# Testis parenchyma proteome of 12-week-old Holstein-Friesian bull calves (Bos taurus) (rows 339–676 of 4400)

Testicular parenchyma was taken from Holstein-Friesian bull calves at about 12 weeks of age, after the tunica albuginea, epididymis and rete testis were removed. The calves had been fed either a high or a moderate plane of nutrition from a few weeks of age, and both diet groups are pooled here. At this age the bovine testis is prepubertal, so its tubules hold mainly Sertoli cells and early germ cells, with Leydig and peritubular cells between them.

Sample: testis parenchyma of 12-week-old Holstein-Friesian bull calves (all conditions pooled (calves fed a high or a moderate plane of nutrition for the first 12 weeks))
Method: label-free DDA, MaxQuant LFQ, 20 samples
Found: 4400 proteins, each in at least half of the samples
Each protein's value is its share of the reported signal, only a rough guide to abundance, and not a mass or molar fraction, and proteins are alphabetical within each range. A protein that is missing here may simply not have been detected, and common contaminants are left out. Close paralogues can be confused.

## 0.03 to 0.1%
gene	name
ACIN1	Uncharacterized protein
ACLY	ATP-citrate synthase
ACTC1/ACTA1	Actin, alpha cardiac muscle 1
AKR1B1	Aldo-keto reductase family 1 member B1
ALDH9A1	4-trimethylaminobutyraldehyde dehydrogenase
AOC3	Amine oxidase
APOA2	Apolipoprotein A-II
APP	Amyloid beta (A4) protein
ARFGAP3	ADP-ribosylation factor GTPase-activating protein 3
ARHGAP1	Uncharacterized protein
ASPH	Aspartyl/asparaginyl beta-hydroxylase
ASRGL1	Isoaspartyl peptidase/L-asparaginase
ATIC	Bifunctional purine biosynthesis protein ATIC
BANF1	Barrier-to-autointegration factor
BIN1	Bridging integrator 1
BLVRA	Biliverdin reductase A
BTF3L4	Transcription factor BTF3 homolog 4
C10H14ORF166	Chromosome 14 open reading frame 166 ortholog
C1QBP	Complement component 1 Q subcomponent-binding protein, mitochondrial
C8A	Uncharacterized protein
CACYBP	Calcyclin-binding protein
CADM1	Cell adhesion molecule 1
CAND1	Cullin-associated NEDD8-dissociated protein 1
CAP1	Adenylyl cyclase-associated protein 1
CAPRIN1	Caprin-1
CAPZA1	F-actin-capping protein subunit alpha-1
CAPZB	F-actin-capping protein subunit beta
CAT	Catalase
CAV1	Caveolin-1
CBX1	Uncharacterized protein
CCT3	T-complex protein 1 subunit gamma
CCT4	T-complex protein 1 subunit delta
CCT7	T-complex protein 1 subunit eta
CFB	Complement factor B
CFI	Uncharacterized protein
CGN	Uncharacterized protein
CIP29	Cytokine induced protein 29 kDa
CISD2	CDGSH iron-sulfur domain-containing protein 2
CLIC1	Chloride intracellular channel protein 1
CLINT1	Clathrin interactor 1
COL1A2	Collagen alpha-2(I) chain
COL3A1	Collagen alpha-1(III) chain
COPB1	Coatomer subunit beta
COPB2	Coatomer subunit beta'
COX4I1	Cytochrome c oxidase subunit 4 isoform 1, mitochondrial
COX5A	Cytochrome c oxidase subunit 5A, mitochondrial
COX5B	Cytochrome c oxidase subunit 5B, mitochondrial
CRYAB	Alpha-crystallin B chain
CSE1L	Exportin-2
CTSD	Cathepsin D
CYB5A	Cytochrome b5
CZIB	CXXC motif containing zinc binding protein
DBNL	Drebrin-like protein
DDB1	DNA damage-binding protein 1
DDOST	Dolichyl-diphosphooligosaccharide--protein glycosyltransferase 48 kDa subunit
DDX17	DDX17 protein
DDX39B	Spliceosome RNA helicase DDX39B
DHX9	ATP-dependent RNA helicase A
DLST	Dihydrolipoyllysine-residue succinyltransferase component of 2-oxoglutarate dehydrogenase complex, mitochondrial
E1BA81	High mobility group nucleosome binding domain 5
ECE1	Endothelin-converting enzyme 1
EEF1G	Elongation factor 1-gamma
EIF1	Eukaryotic translation initiation factor 1
EIF1AX	Eukaryotic translation initiation factor 1A, X-linked
EIF3J	Eukaryotic translation initiation factor 3 subunit J
EMD	Emerin
ETFA	Electron transfer flavoprotein subunit alpha, mitochondrial
ETFB	Electron transfer flavoprotein subunit beta
EZR	Ezrin
F2	Prothrombin
FAM129A	Niban apoptosis regulator 1
FH	Fumarate hydratase
FKBP1A	Peptidyl-prolyl cis-trans isomerase FKBP1A
FKBP4	Peptidyl-prolyl cis-trans isomerase FKBP4
FN1	Fibronectin
FSCN1	Fascin
FTH1	Ferritin heavy chain
G3N0V0	Uncharacterized protein
G5E604	Ig-like domain-containing protein
GALM	Galactose mutarotase
GDI1	Rab GDP dissociation inhibitor alpha
GOLM2	Protein GOLM2
GOT2	Aspartate aminotransferase, mitochondrial
GPX1	Glutathione peroxidase 1
HADHA	HADHA protein
HCLS1	Hematopoietic cell-specific Lyn substrate 1
HEBP1	Heme-binding protein 1
HINT2	Adenosine 5'-monophosphoramidase HINT2
HK1	Hexokinase 1
HNRNPA0	Uncharacterized protein
HNRNPF	Heterogeneous nuclear ribonucleoprotein F
HNRNPH1	Uncharacterized protein
HNRNPR	HNRNPR protein
HPRT1	Hypoxanthine-guanine phosphoribosyltransferase
HSD17B10	3-hydroxyacyl-CoA dehydrogenase type-2
IQGAP1	Uncharacterized protein
ITIH2	Inter-alpha-trypsin inhibitor heavy chain H2
KHDRBS1	KH domain containing, RNA binding, signal transduction associated 1
KPNB1	Uncharacterized protein
LAMB1	Uncharacterized protein
LAMP2	Uncharacterized protein
LMAN2	LMAN2 protein
LOC101904481	Uncharacterized protein
LOC539976	LOC539976 protein
LONP1	Lon protease homolog, mitochondrial
LRG1	Leucine-rich alpha-2-glycoprotein 1
LRPPRC	Uncharacterized protein
LRRC59	Leucine-rich repeat-containing protein 59
LSP1	Lymphocyte-specific protein 1
MAP7D2	Uncharacterized protein
MAPRE1	Microtubule-associated protein RP/EB family member 1
MYLK	Myosin light chain kinase, smooth muscle
NAP1L1	Nucleosome assembly protein 1-like 1
NDUFS6	NADH dehydrogenase [ubiquinone] iron-sulfur protein 6, mitochondrial
NENF	Neudesin
NES	Uncharacterized protein
Ociad1	OCIA domain-containing protein 1
P02081	Hemoglobin fetal subunit beta
PA2G4	Proliferation-associated 2G4, 38kDa
PAFAH1B2P68402	Platelet-activating factor acetylhydrolase IB subunit alpha2
PCBP1	Poly(rC)-binding protein 1
PDAP1	Uncharacterized protein
PDCD5	Programmed cell death protein 5
PDGFRB	Platelet-derived growth factor receptor beta
PHGDH	D-3-phosphoglycerate dehydrogenase
PLEC	Uncharacterized protein
PMM2	Phosphomannomutase 2
PRDX3	Thioredoxin-dependent peroxide reductase, mitochondrial
PRELP	Prolargin
PRKAR2A	cAMP-dependent protein kinase type II-alpha regulatory subunit
PSIP1	PC4 and SFRS1-interacting protein
PSMA5	Proteasome subunit alpha type-5
PSMD9	26S proteasome non-ATPase regulatory subunit 9
PTBP1	Polypyrimidine tract-binding protein 1
PTGES3	Prostaglandin E synthase 3
PYGL	Glycogen phosphorylase, liver form
RAB11B/RAB11A	Ras-related protein Rab-11B
RAB1A	RAB1A, member RAS oncogene family
RAD23B	UV excision repair protein RAD23 homolog B
RBBP4	Histone-binding protein RBBP4
RBM3	Uncharacterized protein
RBMX	RNA-binding motif protein, X chromosome
RGN	Regucalcin
RPL11	Large ribosomal subunit protein uL5
RPL17	Large ribosomal subunit protein uL22
RPL31	Large ribosomal subunit protein eL31
RPL5	Large ribosomal subunit protein uL18
RPL6	Large ribosomal subunit protein eL6
RPL7	Large ribosomal subunit protein uL30
RPN2	Dolichyl-diphosphooligosaccharide--protein glycosyltransferase subunit 2
RPS17	Small ribosomal subunit protein eS17
RPS2	Small ribosomal subunit protein uS5
RPS3A	Small ribosomal subunit protein eS1
RTCB	RNA-splicing ligase RtcB homolog
S100B	Protein S100-B
SAE1	SUMO-activating enzyme subunit 1
SARS1	Serine--tRNA ligase, cytoplasmic
SERPINC1	Antithrombin-III
SF3B3	Splicing factor 3B subunit 3
SFRS9	SFRS9 protein
SLC25A10	Uncharacterized protein
SLC25A5	ADP/ATP translocase 2
SNRNP70	U1 small nuclear ribonucleoprotein 70 kDa
SPOCK2	SPOCK2 protein
SRSF1	Serine/arginine-rich splicing factor 1
STBD1	Uncharacterized protein
STX4	Syntaxin-4
SUCLG2	Succinate--CoA ligase [GDP-forming] subunit beta, mitochondrial
TALDO1	Transaldolase
TCEB2	Elongin B
TKTL1	Transketolase-like protein 1
TMED4	Uncharacterized protein
TMED7	TMED7 protein
TMED9	Transmembrane emp24 domain-containing protein 9
TMX1	Thioredoxin-related transmembrane protein 1
TNKS1BP1	Uncharacterized protein
TP53BP1	Uncharacterized protein
TPT1	Translationally-controlled tumor protein
TRIM28	Uncharacterized protein
TSNARE1	TSNARE1 protein
UBA2	UBA2 protein
UBAP2L	UBAP2L protein
UGP2	UTP--glucose-1-phosphate uridylyltransferase
UQCRB	Cytochrome b-c1 complex subunit 7
USO1	General vesicular transport factor p115
USP5	Ubiquitinyl hydrolase 1
VAPA	Vesicle-associated membrane protein-associated protein A
VAPB	Vesicle-associated membrane protein-associated protein B
VAT1	Uncharacterized protein
VDAC2	Non-selective voltage-gated ion channel VDAC2
YARS1	Tyrosine--tRNA ligase, cytoplasmic

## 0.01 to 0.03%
symbol	name
AASS	Alpha-aminoadipic semialdehyde synthase, mitochondrial
ACAA2	3-ketoacyl-CoA thiolase, mitochondrial
ACADVL	Very long-chain specific acyl-CoA dehydrogenase, mitochondrial
ACAT1	Acetyl-CoA acetyltransferase, mitochondrial
ACTN1	Alpha-actinin-1
ACTR3	Actin-related protein 3
ADD1	Uncharacterized protein
ADD3	Adducin 3 (Gamma)
AGRN	Uncharacterized protein
AIFM1	Uncharacterized protein
AKAP2	Paralemmin 2
AKR1A1	Aldo-keto reductase family 1 member A1
ALDH18A1	Delta-1-pyrroline-5-carboxylate synthase
ALDH6A1	Methylmalonate-semialdehyde/malonate-semialdehyde dehydrogenase [acylating], mitochondrial
ARCN1	Coatomer subunit delta
ARHGDIB	Rho GDP-dissociation inhibitor 2
ARPC5	Actin-related protein 2/3 complex subunit 5
ATP1A2	Sodium/potassium-transporting ATPase subunit alpha-2
BGN	Biglycan
BoLA-DRA	BoLA-DR-alpha
CAPNS1	Calpain small subunit 1
CARHSP1	Calcium regulated heat stable protein 1, 24kDa
CCAR2	Uncharacterized protein
CDH11	Cadherin 11, type 2, OB-cadherin (Osteoblast)
CHCHD3	MICOS complex subunit MIC19
CHMP4B	CHMP4B protein
CIRBP	Cold inducible RNA binding protein
CLEC3B	Tetranectin
CLTB	Clathrin light chain B
CNDP2	Cytosolic non-specific dipeptidase
COL4A1	Collagen alpha-1(IV) chain
COPA	Coatomer subunit alpha
COPG1	Coatomer subunit gamma-1
CPD	Uncharacterized protein
CSRP1	Cysteine and glycine-rich protein 1
CUTA	Protein CutA
DAG1	Dystroglycan 1
DCN	Decorin
DCPS	m7GpppX diphosphatase
DDAH2	Putative hydrolase DDAH2
DDX1	ATP-dependent RNA helicase DDX1
DLD	Dihydrolipoyl dehydrogenase, mitochondrial
DNAJC8	Uncharacterized protein
EFTUD2	116 kDa U5 small nuclear ribonucleoprotein component
EHD1	EH domain-containing protein 1
EIF4G1	Uncharacterized protein
ENSA	Alpha-endosulfine
EPM2AIP1	Uncharacterized protein
EPRS	Bifunctional glutamate/proline--tRNA ligase
ERAP1	Aminopeptidase
FDXR	NADPH:adrenodoxin oxidoreductase, mitochondrial
FERMT2	FERMT2 protein
FLNB	Uncharacterized protein
GLO1	Lactoylglutathione lyase
GLRX3	Glutaredoxin-3
GMFB	Glia maturation factor beta
GNAI2	GNAI2 protein
GNB1	Guanine nucleotide-binding protein G(I)/G(S)/G(T) subunit beta-1
GOLGA2	Uncharacterized protein
GORASP2	Uncharacterized protein
GPI	Glucose-6-phosphate isomerase
H2AZ2/H2AZ1	Histone H2A.V
HADH	Uncharacterized protein
HNRNPUL2	Uncharacterized protein
HP1BP3	Heterochromatin protein 1-binding protein 3
HSPA2	Heat shock-related 70 kDa protein 2
HSPB6	Heat shock protein beta-6
IDH3A	Isocitrate dehydrogenase [NAD] subunit alpha, mitochondrial
IPO5	Uncharacterized protein
ITGA6	Uncharacterized protein
ITGAV	Integrin alpha-V
KIF5B	Kinesin-like protein
LAMP1	Lysosome-associated membrane glycoprotein 1
MLEC	MLEC protein
MTHFD1	MTHFD1 protein
NDUFS4	NADH dehydrogenase [ubiquinone] iron-sulfur protein 4, mitochondrial
NID1	Uncharacterized protein
NID2	Uncharacterized protein
NSFL1C	NSFL1 cofactor p47
OAT	Ornithine aminotransferase, mitochondrial
OGN	Mimecan
OPA1	Uncharacterized protein
P4HA1	Prolyl 4-hydroxylase subunit alpha-1
PABPC4	Polyadenylate-binding protein
PCNA	Proliferating cell nuclear antigen
PDLIM3	PDZ and LIM domain protein 3
PLOD1	Procollagen-lysine,2-oxoglutarate 5-dioxygenase 1
PLOD3	Uncharacterized protein
POLB	DNA polymerase beta
PPA1	Inorganic pyrophosphatase
PPP1R12A	Uncharacterized protein
PPP1R2	Protein phosphatase inhibitor 2
PRPF8	PRPF8 protein
PSAT1	Phosphoserine aminotransferase
PSMA1	Proteasome subunit alpha type-1
PSMA3	Proteasome subunit alpha type-3
PSMA6	Proteasome subunit alpha type-6
PSMC1	Proteasome (Prosome, macropain) 26S subunit, ATPase, 1
PSMC2	26S proteasome regulatory subunit 7
PSMC6	26S proteasome regulatory subunit 10B
PSMD1	PSMD1 protein
PSMD2	26S proteasome non-ATPase regulatory subunit 2
PSME2	Proteasome activator complex subunit 2
PSPC1	Paraspeckle component 1
PTGR1	Prostaglandin reductase 1
PVRL2	Poliovirus receptor-related 2 (Herpesvirus entry mediator B)
RACK1	Small ribosomal subunit protein RACK1
RANBP1	Ran-specific GTPase-activating protein
RNH1	Ribonuclease inhibitor
RPL10A	Large ribosomal subunit protein uL1
RPL12	Large ribosomal subunit protein uL11
RPL23A	Large ribosomal subunit protein uL23
RPL7A	Large ribosomal subunit protein eL8
RPS13	Small ribosomal subunit protein uS15
RPS21	Small ribosomal subunit protein eS21
RUVBL1	RuvB-like helicase
S100A13	Protein S100-A13
SART1	Uncharacterized protein
SCP2	Sterol carrier protein 2
SDHA	Succinate dehydrogenase [ubiquinone] flavoprotein subunit, mitochondrial
SDPR	SDPR protein
SEPTIN2	Septin-2
SERPINA3-7	Serpin A3-7
SERPINA3-8	Serpin A3-8
SERPIND1	SERPIND1 protein
SF3A1	Splicing factor 3A subunit 1
SH3BGRL3	SH3 domain-binding glutamic acid-rich-like protein 3
SH3GL1	Endophilin-A2
SMC3	Structural maintenance of chromosomes protein 3
SRRT	Serrate RNA effector molecule homolog
SRSF6	Serine/arginine-rich splicing factor 6
TAGLN2	Transgelin-2
TARS1	Threonine--tRNA ligase 1, cytoplasmic
THRAP3	Uncharacterized protein
TOMM70A	Translocase of outer mitochondrial membrane 70
TPD52L2	Uncharacterized protein
TPPP3	Tubulin polymerization-promoting protein family member 3
TUBB2A	Tubulin beta chain
TXNL1	Uncharacterized protein
UBE2L3	Ubiquitin-conjugating enzyme E2 L3
UBQLN1	Uncharacterized protein
UGGT1	Uncharacterized protein
UQCRC1	Cytochrome b-c1 complex subunit 1, mitochondrial
UQCRC2	Cytochrome b-c1 complex subunit 2, mitochondrial
VAMP3	Vesicle-associated membrane protein 3
VDAC1	Non-selective voltage-gated ion channel VDAC1
YWHAH	14-3-3 protein eta